RHTO_03160 (A-pheromone processing metallopeptidase ste23), Rhodotorula toruloides

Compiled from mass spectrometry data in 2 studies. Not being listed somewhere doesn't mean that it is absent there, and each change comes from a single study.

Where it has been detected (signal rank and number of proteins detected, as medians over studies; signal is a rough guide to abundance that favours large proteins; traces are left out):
cultured cells: #1100 of 2800 (1 study)

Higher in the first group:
adapted strain with 20 mmol/L H2O2 (171 h) vs parental strain without H2O2 (168 h), both in late stationary phase — Rhodotorula toruloides cells grown on xylose in batch bioreactors — 1.9× (n=3)

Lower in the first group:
168 h late stationary phase vs 48 h exponential phase — Rhodotorula toruloides cells grown on xylose in batch bioreactors — 1.6× (n=3)